== pxpA1 (5-oxoprolinase subunit A 1) in Pseudomonas aeruginosa ==

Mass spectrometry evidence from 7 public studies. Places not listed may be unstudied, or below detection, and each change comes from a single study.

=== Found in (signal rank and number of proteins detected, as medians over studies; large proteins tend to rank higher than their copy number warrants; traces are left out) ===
- cultured cells (Pseudomonas aeruginosa with Pseudomonas phage phiKZ) [rank 1800 of 3300 (1 study)]
- cultured cells [rank 1800 of 3300 (6 studies, 1100 to 2800)]
- cultured cells (Pseudomonas aeruginosa with Pseudomonas phage WCHPA-P1) [rank 1900 of 3400 (1 study)]